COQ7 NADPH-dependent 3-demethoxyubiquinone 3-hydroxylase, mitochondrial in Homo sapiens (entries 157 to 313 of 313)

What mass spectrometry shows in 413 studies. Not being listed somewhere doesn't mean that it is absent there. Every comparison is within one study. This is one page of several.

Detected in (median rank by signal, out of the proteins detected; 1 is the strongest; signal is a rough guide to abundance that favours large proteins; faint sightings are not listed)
- HaCaT cells  #4700 of 9000 (2 studies, 4200 to 5200)
- SUM159PT cells  #4200 of 7200 (1 study)
- A549-hACE2 cells  #4100 of 6700 (1 study)
- liver metastasis  #4200 of 7000 (1 study)
- MDA-MB-231 cells  #4800 of 9400 (3 studies, 4600 to 5800)
- MCF10A cells  #4200 of 7300 (4 studies, 3600 to 5100)
- MM.1S cells  #4100 of 6900 (4 studies, 3000 to 5400)
- HepG2 cells  #4400 of 7800 (11 studies, middle half 4100 to 4900)
- LGG275 astrocytoma cells  #3600 of 5300 (1 study)
- embryoid bodies  #4200 of 7200 (1 study)
- A549 cells (Homo sapiens with Influenza A virus)  #4600 of 8600 (1 study)
- NCI-H292 cells  #3900 of 6000 (1 study)
- GSC456 glioblastoma stem cells  #4200 of 7000 (1 study)
- CD34+ hematopoietic stem/progenitor cells  #4200 of 7000 (1 study)
- iPSC-derived neural cells  #4600 of 8300 (1 study)
- ME-1 cells  #3900 of 5800 (1 study)
- retinal pigment epithelium  #4300 of 7100 (1 study)
- breast  #4400 of 7300 (1 study)
- medulloblastoma tumor  #4700 of 8300 (1 study)
- prostate cancer cells  #5000 of 9600 (1 study)
- medulloblastoma  #4500 of 7700 (2 studies, 4400 to 4600)
- gastric cancer cell lines  #4400 of 7500 (1 study)
- testis  #3900 of 5700 (1 study)
- HCT116 cells  #4500 of 7600 (8 studies, middle half 4200 to 4700)
- HEK293T cells  #4400 of 7400 (15 studies, middle half 3700 to 5000)
- Huh7 cells  #4400 of 7400 (5 studies, 3300 to 6300)
- ML-2 cells  #3900 of 5800 (1 study)
- 1321N1 cells  #5400 of 11000 (1 study)
- hippocampal graft (Homo sapiens with Mus musculus)  #4500 of 7600 (1 study)
- embryonic stem cells  #4400 of 7200 (1 study)
- iPSC-derived retinal pigment epithelium  #4500 of 7600 (1 study)
- MIA PaCa-2 cells  #4300 of 7000 (3 studies, 3800 to 5800)
- THP-1 macrophages  #4100 of 6300 (2 studies, 3600 to 4700)
- cerebral organoids  #4600 of 7800 (1 study)
- bone marrow mesenchymal stromal cells  #4000 of 5800 (1 study)
- THP-1 cells  #4200 of 6100 (7 studies, 910 to 4300)
- SKM-1 cells  #4100 of 6000 (1 study)
- A2780 cells  #4600 of 7600 (2 studies, 4600 to 4700)
- THP-1 macrophages (Homo sapiens with Vaccinia virus)  #4500 of 7200 (1 study)
- COR-L24 cells  #5000 of 8500 (1 study)
- cancer cell lines  #4600 of 7300 (1 study)
- A549 cells  #4600 of 7400 (12 studies, middle half 4100 to 5200)
- induced pluripotent stem cells  #4800 of 7800 (6 studies, 2800 to 5700)
- renal proximal tubular epithelial cells (Homo sapiens with BK polyomavirus)  #4300 of 6400 (1 study)
- Jurkat cells  #4700 of 7500 (1 study)
- U2OS cells  #4800 of 8000 (5 studies, 3400 to 5600)
- MOLM-13 cells  #4700 of 7600 (2 studies, 3900 to 5500)
- LPS141 cells  #4900 of 8200 (1 study)
- BT-20 cells  #4900 of 8100 (1 study)
- LNCaP cells  #5100 of 8800 (1 study)
- renal proximal tubular epithelial cells  #4400 of 6400 (1 study)
- SK-MEL-2 cells  #4400 of 6600 (1 study)
- OVCAR-3 cells  #5100 of 8700 (2 studies, 4200 to 6000)
- NALM-6 cells  #5000 of 8100 (1 study)
- H460 cells  #4500 of 6500 (1 study)
- HT-29 cells  #5300 of 9100 (3 studies, 4700 to 5900)
- OPM-2 cells  #5000 of 8100 (1 study)
- iPSC-derived cardiac cells  #4600 of 6800 (1 study)
- GAMG cells  #4800 of 7400 (1 study)
- neural stem cells  #5100 of 8400 (2 studies, 4000 to 6200)
- RKO cells  #4800 of 7300 (2 studies, 4400 to 5100)
- Calu-3 cells (Homo sapiens with Severe acute respiratory syndrome coronavirus 2)  #4800 of 7400 (3 studies, 2300 to 4800)
- Ishikawa cells  #4600 of 6800 (1 study)
- 293T cells  #4900 of 7600 (1 study)
- U937 cells  #4900 of 7300 (1 study)
- HEK293 Flp-In cells  #5200 of 8400 (1 study)
- HMy2.C1R cells  #5000 of 7700 (1 study)
- lymphoma cell lines  #5500 of 9100 (1 study)
- NCI-H660 cells  #5600 of 9500 (1 study)
- 293T cells (Homo sapiens with Severe acute respiratory syndrome coronavirus 2)  #5000 of 7600 (1 study)
- MEG-01 cells  #5000 of 7400 (1 study)
- MD55A3 cells  #5100 of 7700 (1 study)
- RC-K8 cells  #5200 of 7800 (1 study)
- U-87 MG cells  #5000 of 7400 (1 study)
- fibroblasts  #5200 of 7600 (1 study)
- microglia  #5100 of 7200 (1 study)
- Huh7 cells (Homo sapiens with Severe acute respiratory syndrome coronavirus 2)  #5200 of 7600 (1 study)
- colon organoids  #5200 of 7500 (1 study)
- PSN1 cells  #5700 of 8900 (1 study)
- NCI-H1975 cells  #5400 of 7900 (1 study)
- PANC-1 cells  #5400 of 7800 (3 studies, 3000 to 5600)
- DLD-1 cells  #6000 of 9300 (2 studies, 5800 to 6200)
- HT-1080 cells  #5600 of 8200 (1 study)
- SNU-C5 cells (Homo sapiens with Escherichia coli)  #6000 of 9100 (1 study)

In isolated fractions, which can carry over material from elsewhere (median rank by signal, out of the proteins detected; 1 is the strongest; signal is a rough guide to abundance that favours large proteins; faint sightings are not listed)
- skeletal muscle, mitochondria-enriched fraction  #300 of 1100 (1 study)
- HEK293T cells, mitochondria  #750 of 2700 (2 studies, 720 to 770)
- HEK293 cells, mitochondria  #800 of 2700 (1 study)
- HEK293 cells, nucleoplasm  #1200 of 4000 (1 study)
- glioblastoma cells, mitochondria-associated membranes  #2100 of 7500 (1 study)

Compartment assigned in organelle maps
- mitochondrion  U2OS cells, Flp-In 293 cells, MRC-5 cells, fibroblasts, liver, HEK293 cells, SGBS adipocytes, THP-1 cells, A549 cells

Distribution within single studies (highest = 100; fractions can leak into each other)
- SK-BR-3 cells 100, MCF7 cells 86, HCC70 cells 84, HCC1569 cells 80, down to BT-549 cells 42
- HCC1419 cells 100, T47D cells 92, MCF7 cells 81, CAL-51 cells 60, down to HCC1143 cells 45
- MDA-MB-453 cells 100, HCC2157 cells 79, SUM185PE cells 74, HCC1599 cells 68, down to HCC1937 cells 36
- TMD5 cells 100, Kasumi-10 cells 99, COG-LL-402h cells 90, COG-LL-355h cells 89, down to Jurkat cells 42
- TT cells 100, KYSE-270 cells 81, SU.86.86 cells 72, COR-L24 cells 48
- adipocytes 100, white adipose tissue 73, stromal vascular fraction 47
- MCF7 cells 100, SK-MEL-2 cells 63, K562 cells 63, A431 cells 60, down to Jurkat cells 22
- NOMO-1 cells 100, K562 cells 81, MOLM-16 cells 35

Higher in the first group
- 10-week cortical organoids differentiated from human induced pluripotent stem cells vs human induced pluripotent stem cells (UCLiOO017-A-1 line); cortical organoids (IDMA medium) vs undifferentiated iPSCs: 3.3x (n=3)
- 10-week cortical organoids differentiated from human induced pluripotent stem cells vs human induced pluripotent stem cells (UCLiOO017-A-1 line); cortical organoids (BrainPhys medium) vs undifferentiated iPSCs: 2.8x (n=3)
- cultured human cells; FBL knockdown vs scrambled control, 96 h: 1.4x (n=3)
- adipocytes differentiated in culture from stromal vascular fraction cells of human subcutaneous adipose tissue; rosiglitazone vs solvent control: 5x (n=7)
- human DU145 prostate cancer cells; menadione vs untreated: 2x (n=4)
- laser-microdissected epithelial cells from human fallopian tube lesions and high-grade serous carcinoma; STIL vs FOXJ1-negative epithelium: 2x (n=8)
- human GSC456 glioblastoma stem cells; YRDC knockdown vs control knockdown, both in high threonine medium: 1.4x (n=4)
- human HMC3 microglial cells; Torin2 (24 h) vs DMSO: 1.7x (n=3)
- human HT-1080 fibrosarcoma cells; RSL3 vs vehicle (DMSO): 1.5x (n=3)
- human Huh7 hepatoma cells; MERS-CoV infection (24 h) vs mock: 1.3x (n=3)
- H9 human embryonic stem cells differentiating into induced neurons by NGN2 induction; day 1 vs day 0 of neuronal differentiation: 1.3x (n=2)
- H9 human embryonic stem cells differentiating into induced neurons by NGN2 induction; day 2 vs day 0 of neuronal differentiation: 1.7x (n=2)
- H9 human embryonic stem cells differentiating into induced neurons by NGN2 induction; day 4 vs day 0 of neuronal differentiation: 2.3x (n=2)
- H9 human embryonic stem cells differentiating into induced neurons by NGN2 induction; day 6 vs day 0 of neuronal differentiation: 2.6x (n=2); this study has 3 more such comparisons
- human iPSC-derived cells carrying doxycycline-inducible NGN2, cultured feeder-free; day 7 of neuronal induction vs undifferentiated iPSCs: 2.5x (n=3)
- human iPSC-derived cells carrying doxycycline-inducible NGN2, cultured feeder-free; day 14 of neuronal induction vs undifferentiated iPSCs: 2.7x (n=3)
- human induced pluripotent stem cells 201B7 vs human dermal fibroblasts HDF1388 in culture; iPSC 201B7 vs parental dermal fibroblasts: 1.5x (n=3)
- human iPSC-derived cardiomyocytes; day 60 vs day 5 of maturation, wild type: 4.4x (n=3)
- human iPSC-derived cardiomyocytes; day 60 vs day 5 of maturation, cTnC D65A mutant: 2.5x (n=3)
- immortalized human KM155C25 skeletal muscle satellite cells; differentiation day 3 (72 h) vs proliferating myoblasts (day -1): 1.6x (n=3)
- immortalized human KM155C25 skeletal muscle satellite cells; differentiation day 4 (96 h) vs proliferating myoblasts (day -1): 1.9x (n=3)
- human MM.1S multiple myeloma cells; E14 (1 µM, 18 h) vs DMSO: 2.2x (n=4)
- primary human myotubes differentiated in culture from skeletal muscle myoblasts in serum-free medium; day 10 vs day 1 of differentiation, with IGF1: 3.7x (n=4)
- human NB1 neuroblastoma cells; ALKAL2 with lorlatinib vs ALKAL2 alone, 24 h: 1.6x (n=2)
- pancreatic cells differentiated in vitro from human embryonic stem cell line HUES8; day 59 duct-like organoids vs day 13 pancreatic progenitors: 2x (n=3)
- human SH-SY5Y neuroblastoma cells; heterozygous USP7 knockout vs wild type, differentiated: 3.1x (n=3)
- human SH-SY5Y neuroblastoma cells; retinoic acid in 10% FBS for 6 days vs undifferentiated: 2.1x (n=3)
- human U2OS osteosarcoma cells; Nutlin-3a (24 h) vs DMSO, in parental cells: 1.7x (n=10)

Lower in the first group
- human 22Rv1 prostate cancer cells vs human RWPE-1 benign prostate epithelial cells; 22Rv1 prostate cancer cells vs benign RWPE-1 cells, both in MEM: 1.6x (n=3)
- differentiated polarized monolayers of human ARPE-19 cells; LPS (24 h) vs untreated: 1.9x (n=3)
- primary B cells isolated from human peripheral blood and cultured; EBV infection (4 days) vs uninfected: 1.9x (n=3)
- primary B cells isolated from human peripheral blood and cultured; EBV infection (7 days) vs uninfected: 2.1x (n=3)
- primary B cells isolated from human peripheral blood and cultured; EBV infection (14 days) vs uninfected: 2.1x (n=3)
- primary B cells isolated from human peripheral blood and cultured; EBV infection (28 days) vs uninfected: 1.9x (n=3)
- surgically resected breast tissue from patients with triple-negative breast cancer; triple-negative breast tumor vs matched adjacent non-tumor tissue: 2.4x (n=9)
- colorectal carcinoma tissue vs colorectal adenoma tissue; colorectal cancer vs adenoma: 1.7x (n=30)
- cultured human cells; covalent PIN1 inhibitor CL71 vs DMSO: 1.4x (n=2)
- embryoid bodies differentiated from human hi12 iPSCs vs human hi12 induced pluripotent stem cells; embryoid bodies vs iPSCs: 1.4x (n=3)
- left ventricular heart tissue of humans; Barth syndrome vs non-failing donors: 2.1x (n=13)
- human HEK293 cells; COX6B1 knockout vs wild type: 2.1x (n=3)
- human HEK293 cells; ATP5F1B knockout vs wild type: 1.8x (n=3)
- immature hepatocytes (day 16 of differentiation) derived from human embryonic stem cells; HNF4A DNA-binding domain deletion vs wild type, at day 16: 1.8x (n=4)
- human HepG2 cells; PRMT6 knockout vs none, both in JMJD5 knockout cells: 1.5x (n=3)
- human Ff-I01 iPSCs differentiated into hepatocyte-like cells in 2D culture; day 4 of differentiation vs day 0 iPSCs: 1.5x (n=2)
- human K029A melanoma cells; pitavastatin (24 h) vs DMSO, in BRAF-inhibitor resistant cells: 1.4x (n=3)
- chronically BRAF-inhibitor adapted human K029A melanoma cells; pitavastatin (24 h) vs DMSO, in LacZ-expressing cells: 1.4x (n=3)
- lysosomes isolated by Lyso-IP from human K562 CRISPRi cells (total lysosomal extract); MYLIP knockdown vs non-targeting control: 1.5x (n=3)
- human LNCaP prostate cancer cells vs human RWPE-1 benign prostate epithelial cells; LNCaP prostate cancer cells vs benign RWPE-1 cells, both in MEM: 5.7x (n=3)
- lung tissue of non-small cell lung cancer patients; lung tumor vs normal tumor-adjacent tissue: 1.5x (n=25)
- human MCF-7 breast cancer cells; FGF4 (24 h) vs control: 1.6x (n=3)
- human PC3 prostate cancer cells vs human RWPE-1 benign prostate epithelial cells; PC3 prostate cancer cells vs benign RWPE-1 cells, both in MEM: 6.2x (n=3)
- human induced pluripotent stem cell-derived retinal pigment epithelium monolayers; 48 h after enzymatic dissociation vs undissociated monolayer: 1.4x (n=3)
- human RPE1 cells arrested in G1 with palbociclib; palbociclib alone (enlarged) vs palbociclib plus Torin1 for 6 days: 2.4x (n=3)
- human SH-SY5Y neuroblastoma cells; FT671 vs DMSO, undifferentiated: 2.1x (n=3)

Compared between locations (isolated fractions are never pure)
- Homo sapiens; primary adipocytes vs stromal vascular fraction: 2x higher (n=7)
- Homo sapiens CD4+ T cells; membrane/organelle fraction vs cytosol, resting cells: 7.5x higher (n=3)
- Homo sapiens; fibroblasts vs iPSCs: 2x lower (n=3)
- Homo sapiens; liver sinusoidal endothelial cells vs hepatocytes: quantified only in Hepatocytes (n=3)
- Homo sapiens; PC3 vs 22RV1 cells, both vehicle controls in full medium: 24x lower (n=2)